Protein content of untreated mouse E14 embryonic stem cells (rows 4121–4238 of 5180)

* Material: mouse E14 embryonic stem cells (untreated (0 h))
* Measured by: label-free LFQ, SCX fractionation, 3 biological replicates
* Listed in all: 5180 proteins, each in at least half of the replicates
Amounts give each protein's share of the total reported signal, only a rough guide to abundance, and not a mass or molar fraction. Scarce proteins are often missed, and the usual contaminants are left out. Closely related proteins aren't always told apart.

| Gene | Accession | Protein | Abundance (ppm) | Found in |
| --- | --- | --- | --- | --- |
| Tma7 | Q8K003 | Translation machinery-associated protein 7 | 5.4 | 3/3 |
| Rhpn2 | Q8BWR8 | Rhophilin-2 | 5.4 | 3/3 |
| Mrps18c | Q8R2L5 | Small ribosomal subunit protein bS18m | 5.4 | 2/3 |
| Mpc2/Znf142 | Q9D023 | Mitochondrial pyruvate carrier 2 | 5.4 | 3/3 |
| Taf1 | Q80UV9 | Transcription initiation factor TFIID subunit 1 | 5.4 | 3/3 |
| Tp53bp2 | Q8CG79 | Apoptosis-stimulating of p53 protein 2 | 5.3 | 3/3 |
| Scamp1 | Q8K021 | Secretory carrier-associated membrane protein 1 | 5.3 | 3/3 |
| Kat2a | Q9JHD2 | Histone acetyltransferase KAT2A | 5.3 | 3/3 |
| Micos13 | Q8R404 | MICOS complex subunit MIC13 | 5.3 | 2/3 |
| Rasgrp2 | Q9QUG9 | RAS guanyl-releasing protein 2 | 5.3 | 3/3 |
| Syap1 | Q9D5V6 | Synapse-associated protein 1 | 5.3 | 3/3 |
| Pdzd4 | Q9QY39 | PDZ domain-containing protein 4 | 5.3 | 3/3 |
| Znf710 | Q3U288 | Zinc finger protein 710 | 5.3 | 3/3 |
| Znfx1 | Q8R151 | NFX1-type zinc finger-containing protein 1 | 5.3 | 3/3 |
| Braf | P28028 | Serine/threonine-protein kinase B-raf | 5.3 | 3/3 |
| Nkiras2 | Q9CR56 | NF-kappa-B inhibitor-interacting Ras-like protein 2 | 5.3 | 3/3 |
| Pofut1 | Q91ZW2 | GDP-fucose protein O-fucosyltransferase 1 | 5.3 | 3/3 |
| Man2b1 | O09159 | Lysosomal alpha-mannosidase | 5.3 | 3/3 |
| Trim32 | Q8CH72 | E3 ubiquitin-protein ligase TRIM32 | 5.3 | 3/3 |
| Casc3 | Q8K3W3 | Protein CASC3 | 5.3 | 3/3 |
| Arnt | P53762 | Aryl hydrocarbon receptor nuclear translocator | 5.3 | 3/3 |
| Arl1 | P61211 | ADP-ribosylation factor-like protein 1 | 5.3 | 3/3 |
| Znf568 | E9PYI1 | Zinc finger protein 568 | 5.3 | 3/3 |
| Ankrd11 | E9Q4F7 | Ankyrin repeat domain-containing protein 11 | 5.3 | 3/3 |
| Ncaph2 | Q8BSP2 | Condensin-2 complex subunit H2 | 5.3 | 3/3 |
| Vps26b | Q8C0E2 | Vacuolar protein sorting-associated protein 26B | 5.3 | 3/3 |
| Terf1 | P70371 | Telomeric repeat-binding factor 1 | 5.3 | 3/3 |
| Ufsp2 | Q99K23 | Ufm1-specific protease 2 | 5.3 | 3/3 |
| Tpp1 | O89023 | Tripeptidyl-peptidase 1 | 5.3 | 3/3 |
| Bicra | F8VPZ9 | BRD4-interacting chromatin-remodeling complex-associated protein | 5.2 | 2/3 |
| Casp8ap2 | Q9WUF3 | CASP8-associated protein 2 | 5.2 | 3/3 |
| Tm9sf4 | Q8BH24 | Transmembrane 9 superfamily member 4 | 5.2 | 3/3 |
| Epn1 | Q80VP1 | Epsin-1 | 5.2 | 3/3 |
| Samd4b | Q80XS6 | Protein Smaug homolog 2 | 5.2 | 3/3 |
| Cert1 | Q9EQG9 | Ceramide transfer protein | 5.2 | 3/3 |
| Ubr3 | Q5U430 | E3 ubiquitin-protein ligase UBR3 | 5.2 | 3/3 |
| Rreb1 | Q3UH06 | Ras-responsive element-binding protein 1 | 5.2 | 3/3 |
| Zfp97 | E9PZP6 | Zinc finger protein 97 | 5.2 | 3/3 |
| Gtf2a1 | Q99PM3 | Transcription initiation factor IIA subunit 1 | 5.1 | 3/3 |
| Taco1 | Q8K0Z7 | Translational activator of cytochrome c oxidase 1 | 5.1 | 3/3 |
| Pawr | Q925B0 | PRKC apoptosis WT1 regulator protein | 5.1 | 3/3 |
| Tagln3 | Q9R1Q8 | Transgelin-3 | 5.1 | 2/3 |
| Usp11 | Q99K46 | Ubiquitin carboxyl-terminal hydrolase 11 | 5.1 | 3/3 |
| Alms1 | Q8K4E0 | Centrosome-associated protein ALMS1 | 5.1 | 3/3 |
| Tlk1 | Q8C0V0 | Serine/threonine-protein kinase tousled-like 1 | 5 | 3/3 |
| Agrn | A2ASQ1 | Agrin | 5 | 3/3 |
| Dyrk1a/Dyrk1b | Q61214 | Dual specificity tyrosine-phosphorylation-regulated kinase 1A | 5 | 3/3 |
| Arhgap8 | Q9CXP4 | Rho GTPase-activating protein 8 | 5 | 3/3 |
| Ino80c | Q8BHA0 | INO80 complex subunit C | 5 | 3/3 |
| Ranbp17 | Q99NF8 | Ran-binding protein 17 | 5 | 3/3 |
| Cbll1 | Q9JIY2 | E3 ubiquitin-protein ligase Hakai | 5 | 3/3 |
| Ngrn | Q99KS2 | Neugrin | 5 | 3/3 |
| Wdr45 | Q91VM3 | WD repeat domain phosphoinositide-interacting protein 4 | 5 | 3/3 |
| Dhx40 | Q6PE54 | Probable ATP-dependent RNA helicase DHX40 | 5 | 3/3 |
| Q9CWU4 | Q9CWU4 | UPF0690 protein C1orf52 homolog | 5 | 3/3 |
| Cdkal1 | Q91WE6 | Threonylcarbamoyladenosine tRNA methylthiotransferase | 5 | 2/3 |
| Vamp7 | P70280 | Vesicle-associated membrane protein 7 | 5 | 3/3 |
| Bap1 | Q99PU7 | Ubiquitin carboxyl-terminal hydrolase BAP1 | 5 | 3/3 |
| Papss1 | Q60967 | Bifunctional 3'-phosphoadenosine 5'-phosphosulfate synthase 1 | 5 | 3/3 |
| Lin54 | Q571G4 | Protein lin-54 homolog | 5 | 3/3 |
| Cask | O70589 | Peripheral plasma membrane protein CASK | 5 | 3/3 |
| Mrpl52 | Q9D0Y8 | Large ribosomal subunit protein mL52 | 5 | 2/3 |
| Acap2 | Q6ZQK5 | Arf-GAP with coiled-coil, ANK repeat and PH domain-containing protein 2 | 5 | 3/3 |
| Mier1 | Q5UAK0 | Mesoderm induction early response protein 1 | 5 | 3/3 |
| Prpf40b | Q80W14 | Pre-mRNA-processing factor 40 homolog B | 5 | 3/3 |
| Ino80b | Q99PT3 | INO80 complex subunit B | 5 | 3/3 |
| Sdhaf2 | Q8C6I2 | Succinate dehydrogenase assembly factor 2, mitochondrial | 5 | 3/3 |
| Gfer | P56213 | FAD-linked sulfhydryl oxidase ALR | 4.9 | 3/3 |
| Srpk2 | O54781 | SRSF protein kinase 2 | 4.9 | 3/3 |
| Aftph | Q80WT5 | Aftiphilin | 4.9 | 3/3 |
| Synrg | Q5SV85 | Synergin gamma | 4.9 | 3/3 |
| Osbpl1a | Q91XL9 | Oxysterol-binding protein-related protein 1 | 4.9 | 3/3 |
| Maged1 | Q9QYH6 | Melanoma-associated antigen D1 | 4.9 | 3/3 |
| Ndufaf7 | Q9CWG8 | Protein arginine methyltransferase NDUFAF7, mitochondrial | 4.9 | 3/3 |
| Deptor | Q570Y9 | DEP domain-containing mTOR-interacting protein | 4.9 | 3/3 |
| Borcs5 | Q9D920 | BLOC-1-related complex subunit 5 | 4.9 | 3/3 |
| Mars2 | Q499X9 | Methionine--tRNA ligase, mitochondrial | 4.9 | 3/3 |
| Med14 | A2ABV5 | Mediator of RNA polymerase II transcription subunit 14 | 4.9 | 3/3 |
| Nabp2 | Q8R2Y9 | SOSS complex subunit B1 | 4.9 | 3/3 |
| Tulp3 | O88413 | Tubby-related protein 3 | 4.9 | 3/3 |
| Cabin1 | G3X8Q1 | Calcineurin-binding protein cabin-1 | 4.9 | 3/3 |
| Vps26c | O35075 | Vacuolar protein sorting-associated protein 26C | 4.9 | 3/3 |
| Mtg1 | Q8R2R6 | Mitochondrial ribosome-associated GTPase 1 | 4.9 | 3/3 |
| Ino80e | D3Z3H0 | INO80 complex subunit E | 4.9 | 3/3 |
| Cdyl | Q9WTK2 | Chromodomain Y-like protein | 4.9 | 3/3 |
| Ddx59 | Q9DBN9 | Probable ATP-dependent RNA helicase DDX59 | 4.9 | 3/3 |
| Ddhd2 | Q80Y98 | Triacylglycerol hydrolase DDHD2 | 4.9 | 3/3 |
| Prxl2b | Q9DB60 | Prostamide/prostaglandin F synthase | 4.9 | 3/3 |
| Stk38l | Q7TSE6 | Serine/threonine-protein kinase 38-like | 4.9 | 3/3 |
| Stag3 | O70576 | Cohesin subunit SA-3 | 4.9 | 2/3 |
| Slc12a4 | Q9JIS8 | Solute carrier family 12 member 4 | 4.9 | 3/3 |
| Ttc13 | A0A1L1SSC7 | Tetratricopeptide repeat domain 13 | 4.9 | 3/3 |
| Tfeb | Q9R210 | Transcription factor EB | 4.9 | 3/3 |
| Gkap1 | Q9JMB0 | G kinase-anchoring protein 1 | 4.9 | 3/3 |
| Ccdc93 | Q7TQK5 | Coiled-coil domain-containing protein 93 | 4.9 | 3/3 |
| Anapc10 | Q8K2H6 | Anaphase-promoting complex subunit 10 | 4.8 | 3/3 |
| Med7 | Q9CZB6 | Mediator of RNA polymerase II transcription subunit 7 | 4.8 | 3/3 |
| Slc30a1 | Q60738 | Proton-coupled zinc antiporter SLC30A1 | 4.8 | 3/3 |
| Lims1 | Q99JW4 | LIM and senescent cell antigen-like-containing domain protein 1 | 4.8 | 3/3 |
| Gstt3 | Q99L20 | Glutathione S-transferase theta-3 | 4.8 | 3/3 |
| Bckdk | O55028 | Branched-chain alpha-ketoacid dehydrogenase kinase | 4.8 | 3/3 |
| Gpalpp1 | Q69ZC8 | GPALPP motifs-containing protein 1 | 4.8 | 3/3 |
| Fbxo5 | Q7TSG3 | F-box only protein 5 | 4.8 | 3/3 |
| Diaph3 | Q9Z207 | Protein diaphanous homolog 3 | 4.8 | 3/3 |
| Asxl1 | P59598 | Polycomb group protein ASXL1 | 4.8 | 3/3 |
| Surf4 | Q64310 | Surfeit locus protein 4 | 4.8 | 3/3 |
| Sdf4 | Q61112 | 45 kDa calcium-binding protein | 4.8 | 3/3 |
| Slain2 | Q8CI08 | SLAIN motif-containing protein 2 | 4.8 | 3/3 |
| Sin3b | Q62141 | Paired amphipathic helix protein Sin3b | 4.8 | 3/3 |
| Rbmx2 | Q8R0F5 | RNA-binding motif protein, X-linked 2 | 4.8 | 3/3 |
| Fads2 | Q9Z0R9 | Acyl-CoA 6-desaturase | 4.7 | 2/3 |
| Tbck | Q8BM85 | TBC domain-containing protein kinase-like protein | 4.7 | 3/3 |
| Rictor | Q6QI06 | Rapamycin-insensitive companion of mTOR | 4.7 | 3/3 |
| Armc9 | Q9D2I5 | LisH domain-containing protein ARMC9 | 4.7 | 3/3 |
| Mavs | Q8VCF0 | Mitochondrial antiviral-signaling protein | 4.7 | 3/3 |
| Cluap1 | Q8R3P7 | Clusterin-associated protein 1 | 4.7 | 3/3 |
| Gm14401 | A2ARV7 | Predicted gene 14401 | 4.7 | 3/3 |
| Serpinb6c | W4VSP4 | Serine (or cysteine) peptidase inhibitor, clade B, member 6c | 4.7 | 3/3 |